Schizosaccharomyces pombe SPAC4H3.07c (Putative thiosulfate sulfurtransferase, mitochondrial)

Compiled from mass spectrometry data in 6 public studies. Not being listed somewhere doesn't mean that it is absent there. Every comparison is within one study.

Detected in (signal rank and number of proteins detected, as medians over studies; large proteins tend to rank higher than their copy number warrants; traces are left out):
- cultured cells: no. 570 of 1800 (4 studies, 460 to 730)

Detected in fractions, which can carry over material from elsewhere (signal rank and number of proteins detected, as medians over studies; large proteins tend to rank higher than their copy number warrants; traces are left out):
- cultured cells, culture medium: no. 700 of 2800 (1 study)

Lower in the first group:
- Schizosaccharomyces pombe whole-cell lysates | phosphate-free medium for 24 h vs before starvation | 1.8x